Gln-Arg

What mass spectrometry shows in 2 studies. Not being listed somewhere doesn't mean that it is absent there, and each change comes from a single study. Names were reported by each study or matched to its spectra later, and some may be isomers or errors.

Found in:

jejunum lumen (Homo sapiens): 1 study
cecal contents (Mus musculus): 1 study
cecal contents (Mus musculus with Eggerthella lenta): 1 study
large intestine contents (Mus musculus): 1 study
large intestine contents (Mus musculus with Eggerthella lenta): 1 study
small intestine contents (Mus musculus): 1 study
small intestine contents (Mus musculus with Eggerthella lenta): 1 study